# RHTO_01027 (Aspartate aminotransferase) in Rhodotorula toruloides [M7XQ01]

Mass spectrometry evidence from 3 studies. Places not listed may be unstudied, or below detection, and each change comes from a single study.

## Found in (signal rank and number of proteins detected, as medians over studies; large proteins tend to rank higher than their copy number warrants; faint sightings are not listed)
* cultured cells [rank 160 of 2800 (3 studies, 98 to 200)]

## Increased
* Rhodotorula toruloides cells grown on xylose in batch bioreactors | adapted strain with 20 mmol/L H2O2 (171 h) vs parental strain without H2O2 (168 h), both in late stationary phase | 1.5× (n=3)

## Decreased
* Rhodotorula toruloides CBS 14 cells grown in batch bioreactor cultures under nitrogen limitation | xylose vs glucose as sole carbon source | 1.6× (n=3)